**PI16 (Peptidase inhibitor 16) in Macaca mulatta [F6RSK7]**

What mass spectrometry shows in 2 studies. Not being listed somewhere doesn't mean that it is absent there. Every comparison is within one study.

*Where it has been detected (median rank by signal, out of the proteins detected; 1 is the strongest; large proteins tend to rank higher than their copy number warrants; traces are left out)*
* cerebrospinal fluid	rank 190 of 750 (1 study)

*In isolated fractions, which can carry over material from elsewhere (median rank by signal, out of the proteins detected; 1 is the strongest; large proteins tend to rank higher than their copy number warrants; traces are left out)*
* amniotic fluid, depleted of abundant proteins	rank 77 of 1300 (1 study)

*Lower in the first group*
* albumin-depleted amniotic fluid from pregnant rhesus macaques | gestation day 110 vs day 85 | 2.6× (n=7)
* albumin-depleted amniotic fluid from pregnant rhesus macaques | gestation day 135 vs day 85 | 4.1× (n=7)
* albumin-depleted amniotic fluid from pregnant rhesus macaques | gestation day 135 vs day 110 | 1.5× (n=7)